At1g23120, Polyketide cyclase/dehydrase and lipid transport superfamily protein, Arabidopsis thaliana

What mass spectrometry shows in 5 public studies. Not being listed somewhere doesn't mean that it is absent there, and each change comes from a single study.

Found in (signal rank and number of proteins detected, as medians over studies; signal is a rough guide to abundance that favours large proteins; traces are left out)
- root; #2900 of 7100 (2 studies, 2700 to 3000)
- seedling; #3100 of 6100 (1 study)

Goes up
- imbibed (48 h) vs after-ripened seeds, monosomal fraction — seeds of Arabidopsis thaliana accession Cvi-0 — 5.4x (n=3)
- Cvi-0 vs Col-0, imbibed seeds, polysomal fraction — seeds of Arabidopsis thaliana accession Cvi-0 vs seeds of Arabidopsis thaliana accession Col-0 — quantified only in Cvi IM poly (n=3)
- 150 mM NaCl for 2 days vs untreated, in Col-0 — seedlings of Arabidopsis thaliana Col-0 — quantified only in Col-0 salt (n=3)